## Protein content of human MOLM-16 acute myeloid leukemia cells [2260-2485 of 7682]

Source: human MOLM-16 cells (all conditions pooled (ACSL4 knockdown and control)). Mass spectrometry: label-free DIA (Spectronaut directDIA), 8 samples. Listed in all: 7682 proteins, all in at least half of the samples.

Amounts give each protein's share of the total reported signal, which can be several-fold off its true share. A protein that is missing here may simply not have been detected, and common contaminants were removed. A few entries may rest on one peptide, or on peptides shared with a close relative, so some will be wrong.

2260. CTH – Cystathionine gamma-lyase | 47 ppm
2261. DBT – Lipoamide acyltransferase component of branched-chain alpha-keto acid dehydrogenase complex, mitochondrial | 47 ppm
2262. TNPO2 – Transportin-2 | 47 ppm
2263. INTS4 – Integrator complex subunit 4 | 47 ppm
2264. SEC23B – Protein transport protein Sec23B | 47 ppm
2265. TBCA – Tubulin-specific chaperone A | 47 ppm
2266. PMM2 – Phosphomannomutase 2 | 47 ppm
2267. HLA-A – HLA class I histocompatibility antigen, A alpha chain | 47 ppm
2268. DDX24 – ATP-dependent RNA helicase DDX24 | 47 ppm
2269. SHKBP1 – SH3KBP1-binding protein 1 | 47 ppm
2270. EIF2D – Eukaryotic translation initiation factor 2D | 47 ppm
2271. MRPL39 – Large ribosomal subunit protein mL39 | 46 ppm
2272. ASF1A – Histone chaperone ASF1A | 46 ppm
2273. IQGAP2 – Ras GTPase-activating-like protein IQGAP2 | 46 ppm
2274. ZWILCH – Protein zwilch homolog | 46 ppm
2275. NEK9 – Serine/threonine-protein kinase Nek9 | 46 ppm
2276. RBM28 – RNA-binding protein 28 | 46 ppm
2277. SMARCE1 – SWI/SNF-related matrix-associated actin-dependent regulator of chromatin subfamily E member 1 | 46 ppm
2278. INTS3 – Integrator complex subunit 3 | 46 ppm
2279. EXOSC1 – Exosome complex component CSL4 | 46 ppm
2280. SPCS1 – Signal peptidase complex subunit 1 | 46 ppm, seen in 7 of 8
2281. TUBGCP2 – Gamma-tubulin complex component 2 | 46 ppm
2282. NECTIN2 – Nectin-2 | 46 ppm
2283. RANBP3 – Ran-binding protein 3 | 46 ppm
2284. NDC1 – Nucleoporin NDC1 | 46 ppm
2285. SPAG5 – Sperm-associated antigen 5 | 46 ppm
2286. USP47 – Ubiquitin carboxyl-terminal hydrolase 47 | 46 ppm
2287. NFKB1 – Nuclear factor NF-kappa-B p105 subunit | 46 ppm
2288. GOLPH3 – Golgi phosphoprotein 3 | 46 ppm
2289. NELFA – Negative elongation factor A | 46 ppm
2290. TMEM50A – Transmembrane protein 50A | 46 ppm
2291. ATP6V1D – V-type proton ATPase subunit D | 46 ppm
2292. TBL2 – Transducin beta-like protein 2 | 46 ppm
2293. POGZ – Pogo transposable element with ZNF domain | 46 ppm
2294. PNPO – Pyridoxine-5'-phosphate oxidase | 46 ppm
2295. CD53 – Leukocyte surface antigen CD53 | 46 ppm
2296. GEMIN2 – Gem-associated protein 2 | 46 ppm
2297. CBX1 – Chromobox protein homolog 1 | 46 ppm
2298. MYO1F – Unconventional myosin-If | 46 ppm
2299. DDRGK1 – DDRGK domain-containing protein 1 | 46 ppm
2300. VPS16 – Vacuolar protein sorting-associated protein 16 homolog | 46 ppm
2301. HSPA6 – Heat shock 70 kDa protein 6 | 46 ppm
2302. USP13 – Ubiquitin carboxyl-terminal hydrolase 13 | 46 ppm
2303. SUPT4H1 – Transcription elongation factor SPT4 | 46 ppm
2304. TTC31 – Tetratricopeptide repeat protein 31 | 45 ppm
2305. MRPS15 – Small ribosomal subunit protein uS15m | 45 ppm
2306. MACF1 – Microtubule-actin cross-linking factor 1, isoforms 1/2/3/4/5 | 45 ppm
2307. URI1 – Unconventional prefoldin RPB5 interactor 1 | 45 ppm
2308. EXOSC7 – Exosome complex component RRP42 | 45 ppm
2309. ANXA2 – Annexin A2 | 45 ppm
2310. INTS13 – Integrator complex subunit 13 | 45 ppm
2311. TBCE – Tubulin-specific chaperone E | 45 ppm
2312. KLC1 – Kinesin light chain 1 | 45 ppm
2313. COPS2 – COP9 signalosome complex subunit 2 | 45 ppm
2314. OPA3 – Optic atrophy 3 protein | 45 ppm
2315. CHD1L – Chromodomain-helicase-DNA-binding protein 1-like | 45 ppm
2316. ANAPC7 – Anaphase-promoting complex subunit 7 | 45 ppm
2317. SMARCD1 – SWI/SNF-related matrix-associated actin-dependent regulator of chromatin subfamily D member 1 | 45 ppm
2318. WDR33 – pre-mRNA 3' end processing protein WDR33 | 45 ppm
2319. ALG9 – Alpha-1,2-mannosyltransferase ALG9 | 45 ppm
2320. PRMT3 – Protein arginine N-methyltransferase 3 | 45 ppm
2321. EPHX2 – Bifunctional epoxide hydrolase 2 | 45 ppm
2322. INTS1 – Integrator complex subunit 1 | 45 ppm
2323. ARL3 – ADP-ribosylation factor-like protein 3 | 45 ppm
2324. NTPCR – Cancer-related nucleoside-triphosphatase | 45 ppm
2325. ATP6V1G1 – V-type proton ATPase subunit G 1 | 45 ppm
2326. GSK3B – Glycogen synthase kinase-3 beta | 45 ppm
2327. EIPR1 – EARP and GARP complex-interacting protein 1 | 45 ppm
2328. PACS1 – Phosphofurin acidic cluster sorting protein 1 | 45 ppm
2329. ZC3H18 – Zinc finger CCCH domain-containing protein 18 | 45 ppm
2330. AP2A2 – AP-2 complex subunit alpha-2 | 45 ppm
2331. IREB2 – Iron-responsive element-binding protein 2 | 45 ppm
2332. EPB41L3 – Band 4.1-like protein 3 | 45 ppm
2333. MAP7D1 – MAP7 domain-containing protein 1 | 45 ppm
2334. PAK1IP1 – p21-activated protein kinase-interacting protein 1 | 45 ppm
2335. GTF3C3 – General transcription factor 3C polypeptide 3 | 45 ppm
2336. PUM3 – Pumilio homolog 3 | 45 ppm
2337. PCK2 – Phosphoenolpyruvate carboxykinase [GTP], mitochondrial | 44 ppm
2338. CWC22 – Pre-mRNA-splicing factor CWC22 homolog | 44 ppm
2339. PWP2 – Periodic tryptophan protein 2 homolog | 44 ppm
2340. DOCK8 – Dedicator of cytokinesis protein 8 | 44 ppm
2341. MYH14 – Myosin-14 | 44 ppm
2342. NPLOC4 – Nuclear protein localization protein 4 homolog | 44 ppm
2343. RAB4B – Ras-related protein Rab-4B | 44 ppm
2344. UBE3C – Ubiquitin-protein ligase E3C | 44 ppm
2345. PRKAR2B – cAMP-dependent protein kinase type II-beta regulatory subunit | 44 ppm
2346. NT5DC2 – 5'-nucleotidase domain-containing protein 2 | 44 ppm
2347. UBE4B – Ubiquitin conjugation factor E4 B | 44 ppm
2348. RRAGB – Ras-related GTP-binding protein B | 44 ppm
2349. GALM – Galactose mutarotase | 44 ppm
2350. CARS2 – Probable cysteine--tRNA ligase, mitochondrial | 44 ppm
2351. BAG6 – Large proline-rich protein BAG6 | 44 ppm
2352. PLAA – Phospholipase A-2-activating protein | 44 ppm
2353. DPH1 – 2-(3-amino-3-carboxypropyl)histidine synthase subunit 1 | 44 ppm
2354. NEDD4L – E3 ubiquitin-protein ligase NEDD4-like | 44 ppm
2355. CMC1 – COX assembly mitochondrial protein homolog | 44 ppm
2356. HEXIM1 – Protein HEXIM1 | 44 ppm
2357. ORC2 – Origin recognition complex subunit 2 | 44 ppm
2358. LTV1 – Protein LTV1 homolog | 44 ppm
2359. ROCK1 – Rho-associated protein kinase 1 | 44 ppm
2360. PHKB – Phosphorylase b kinase regulatory subunit beta | 44 ppm
2361. ABHD14B – Putative protein-lysine deacylase ABHD14B | 44 ppm
2362. RNF213 – E3 ubiquitin-protein ligase RNF213 | 44 ppm
2363. HMGN5 – High mobility group nucleosome-binding domain-containing protein 5 | 44 ppm
2364. MPHOSPH8 – M-phase phosphoprotein 8 | 44 ppm
2365. MTX1 – Metaxin-1 | 44 ppm
2366. ATG3 – Ubiquitin-like-conjugating enzyme ATG3 | 44 ppm
2367. SMPD4 – Sphingomyelin phosphodiesterase 4 | 44 ppm
2368. TRMT61A – tRNA (adenine(58)-N(1))-methyltransferase catalytic subunit TRMT61A | 44 ppm
2369. CLIC2 – Chloride intracellular channel protein 2 | 44 ppm
2370. GOPC – Golgi-associated PDZ and coiled-coil motif-containing protein | 44 ppm
2371. TSNAX – Translin-associated protein X | 43 ppm
2372. DRG2 – Developmentally-regulated GTP-binding protein 2 | 43 ppm
2373. LACTB2 – Endoribonuclease LACTB2 | 43 ppm
2374. CLPTM1L – Lipid scramblase CLPTM1L | 43 ppm
2375. NTMT1 – N-terminal Xaa-Pro-Lys N-methyltransferase 1 | 43 ppm
2376. PALS2 – Protein PALS2 | 43 ppm
2377. GTF3C5 – General transcription factor 3C polypeptide 5 | 43 ppm
2378. ACOX1 – Peroxisomal acyl-coenzyme A oxidase 1 | 43 ppm
2379. ACOT1 – Acyl-coenzyme A thioesterase 1 | 43 ppm
2380. SPN – Leukosialin | 43 ppm
2381. HSPA1L – Heat shock 70 kDa protein 1-like | 43 ppm
2382. QTRT2 – Queuine tRNA-ribosyltransferase accessory subunit 2 | 43 ppm
2383. CHMP4A – Charged multivesicular body protein 4a | 43 ppm
2384. WASHC2A – WASH complex subunit 2A | 43 ppm
2385. TXNDC12 – Thioredoxin domain-containing protein 12 | 43 ppm
2386. MSI2 – RNA-binding protein Musashi homolog 2 | 43 ppm
2387. MED1 – Mediator of RNA polymerase II transcription subunit 1 | 43 ppm
2388. GATAD2B – Transcriptional repressor p66-beta | 43 ppm
2389. ZC3H14 – Zinc finger CCCH domain-containing protein 14 | 43 ppm
2390. ROMO1 – Reactive oxygen species modulator 1 | 43 ppm
2391. CHAF1A – Chromatin assembly factor 1 subunit A | 43 ppm
2392. CHMP3 – Charged multivesicular body protein 3 | 43 ppm
2393. SEC62 – Translocation protein SEC62 | 43 ppm
2394. CDCA8 – Borealin | 43 ppm
2395. GGA2 – ADP-ribosylation factor-binding protein GGA2 | 43 ppm
2396. UTRN – Utrophin | 43 ppm
2397. GLYR1 – Cytokine-like nuclear factor N-PAC | 43 ppm
2398. ATP6V1G2 – V-type proton ATPase subunit G 2 | 43 ppm
2399. NSUN5 – 28S rRNA (cytosine-C(5))-methyltransferase | 43 ppm
2400. ACYP1 – Acylphosphatase-1 | 43 ppm
2401. NOP14 – Nucleolar protein 14 | 43 ppm
2402. PPIF – Peptidyl-prolyl cis-trans isomerase F, mitochondrial | 43 ppm
2403. EXOSC5 – Exosome complex component RRP46 | 43 ppm
2404. TBK1 – Serine/threonine-protein kinase TBK1 | 43 ppm
2405. GUSB – Beta-glucuronidase | 43 ppm
2406. POGLUT1 – Protein O-glucosyltransferase 1 | 43 ppm
2407. ATG4B – Cysteine protease ATG4B | 43 ppm
2408. PGRMC2 – Membrane-associated progesterone receptor component 2 | 43 ppm
2409. ZFPM1 – Zinc finger protein ZFPM1 | 43 ppm
2410. PTP4A1 – Protein tyrosine phosphatase type IVA 1 | 42 ppm
2411. LCP2 – Lymphocyte cytosolic protein 2 | 42 ppm
2412. GOLT1B – Vesicle transport protein GOT1B | 42 ppm
2413. MCCC1 – Methylcrotonoyl-CoA carboxylase subunit alpha, mitochondrial | 42 ppm
2414. EEF2K – Eukaryotic elongation factor 2 kinase | 42 ppm
2415. YRDC – Threonylcarbamoyl-AMP synthase | 42 ppm
2416. METAP1 – Methionine aminopeptidase 1 | 42 ppm
2417. CELF2 – CUGBP Elav-like family member 2 | 42 ppm
2418. CASP6 – Caspase-6 | 42 ppm
2419. VPS11 – Vacuolar protein sorting-associated protein 11 homolog | 42 ppm
2420. MRPS18B – Small ribosomal subunit protein mS40 | 42 ppm
2421. VAMP8 – Vesicle-associated membrane protein 8 | 42 ppm
2422. PAK4 – Serine/threonine-protein kinase PAK 4 | 42 ppm
2423. RRP9 – U3 small nucleolar RNA-interacting protein 2 | 42 ppm
2424. CNOT2 – CCR4-NOT transcription complex subunit 2 | 42 ppm
2425. LZIC – Protein LZIC | 42 ppm
2426. ALDH2 – Aldehyde dehydrogenase, mitochondrial | 42 ppm
2427. TOMM40 – Mitochondrial import receptor subunit TOM40 homolog | 42 ppm
2428. C11orf68 – UPF0696 protein C11orf68 | 42 ppm
2429. TMSB10 – Thymosin beta-10 | 42 ppm
2430. MALT1 – Mucosa-associated lymphoid tissue lymphoma translocation protein 1 | 42 ppm
2431. IFI16 – Gamma-interferon-inducible protein 16 | 42 ppm
2432. PLCG1 – 1-phosphatidylinositol 4,5-bisphosphate phosphodiesterase gamma-1 | 42 ppm
2433. ICAM4 – Intercellular adhesion molecule 4 | 42 ppm
2434. CNOT3 – CCR4-NOT transcription complex subunit 3 | 42 ppm
2435. HARS2 – Histidine--tRNA ligase, mitochondrial | 42 ppm
2436. SPAG7 – Sperm-associated antigen 7 | 42 ppm
2437. UBE2Z – Ubiquitin-conjugating enzyme E2 Z | 42 ppm
2438. YARS2 – Tyrosine--tRNA ligase, mitochondrial | 42 ppm
2439. FRY – Protein furry homolog | 42 ppm
2440. POLR1B – DNA-directed RNA polymerase I subunit RPA2 | 41 ppm
2441. CAPN2 – Calpain-2 catalytic subunit | 41 ppm
2442. MAPKAPK2 – MAP kinase-activated protein kinase 2 | 41 ppm
2443. WASH3P/WASH2P – Putative WAS protein family homolog 3 | 41 ppm
2444. LHPP – Phospholysine phosphohistidine inorganic pyrophosphate phosphatase | 41 ppm
2445. TEX10 – Testis-expressed protein 10 | 41 ppm
2446. CLIC4 – Chloride intracellular channel protein 4 | 41 ppm
2447. URB2 – Unhealthy ribosome biogenesis protein 2 homolog | 41 ppm
2448. TUBB1 – Tubulin beta-1 chain | 41 ppm
2449. RALB – Ras-related protein Ral-B | 41 ppm
2450. CHMP1A – Charged multivesicular body protein 1a | 41 ppm
2451. DPH2 – 2-(3-amino-3-carboxypropyl)histidine synthase subunit 2 | 41 ppm
2452. TTC27 – Tetratricopeptide repeat protein 27 | 41 ppm
2453. PIK3R4 – Phosphoinositide 3-kinase regulatory subunit 4 | 41 ppm
2454. PRP4K – Serine/threonine-protein kinase PRP4 homolog | 41 ppm
2455. SLC35B2 – Adenosine 3'-phospho 5'-phosphosulfate transporter 1 | 41 ppm
2456. LRCH3 – DISP complex protein LRCH3 | 41 ppm
2457. EXOC2 – Exocyst complex component 2 | 41 ppm
2458. CTR9 – RNA polymerase-associated protein CTR9 homolog | 41 ppm
2459. CCDC22 – Coiled-coil domain-containing protein 22 | 41 ppm
2460. PSMB8 – Proteasome subunit beta type-8 | 41 ppm
2461. CCDC51 – Mitochondrial potassium channel | 41 ppm
2462. MRPL46 – Large ribosomal subunit protein mL46 | 41 ppm
2463. MBD3 – Methyl-CpG-binding domain protein 3 | 41 ppm
2464. MRPS30 – Large ribosomal subunit protein mL65 | 41 ppm
2465. FAM50A – Protein FAM50A | 41 ppm
2466. RPS15 – Small ribosomal subunit protein uS19 | 41 ppm
2467. TRIM56 – E3 ubiquitin-protein ligase TRIM56 | 41 ppm
2468. MRPS6 – Small ribosomal subunit protein bS6m | 41 ppm
2469. TBCD – Tubulin-specific chaperone D | 41 ppm
2470. LEO1 – RNA polymerase-associated protein LEO1 | 41 ppm
2471. GNPDA1 – Glucosamine-6-phosphate deaminase 1 | 41 ppm
2472. ARHGAP17 – Rho GTPase-activating protein 17 | 41 ppm
2473. BPNT2 – Golgi-resident adenosine 3',5'-bisphosphate 3'-phosphatase | 41 ppm
2474. AAMP – Angio-associated migratory cell protein | 41 ppm
2475. RUNX1 – Runt-related transcription factor 1 | 41 ppm
2476. CC2D1A – Coiled-coil and C2 domain-containing protein 1A | 41 ppm
2477. RAD23A – UV excision repair protein RAD23 homolog A | 41 ppm
2478. LIMK1 – LIM domain kinase 1 | 41 ppm
2479. POLR1E – DNA-directed RNA polymerase I subunit RPA49 | 41 ppm
2480. PYCR1 – Pyrroline-5-carboxylate reductase 1, mitochondrial | 41 ppm
2481. ANXA3 – Annexin A3 | 41 ppm
2482. PSME4 – Proteasome activator complex subunit 4 | 41 ppm
2483. CDCA5 – Sororin | 41 ppm
2484. PPP6R3 – Serine/threonine-protein phosphatase 6 regulatory subunit 3 | 41 ppm
2485. UBE4A – Ubiquitin conjugation factor E4 A | 41 ppm